# ccdc9 (Coiled-coil domain-containing protein 9 isoform X2), Danio rerio

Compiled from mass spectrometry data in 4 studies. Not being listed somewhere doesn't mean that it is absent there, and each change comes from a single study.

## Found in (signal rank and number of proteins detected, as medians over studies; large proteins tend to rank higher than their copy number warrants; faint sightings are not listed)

- liver; #2800 of 5200 (1 study)
- atrium; #2900 of 5300 (1 study)
- ventricle; #2800 of 5000 (1 study)
- larval trunk; #3300 of 5700 (1 study)
- PAC2 cells; #3500 of 6400 (1 study)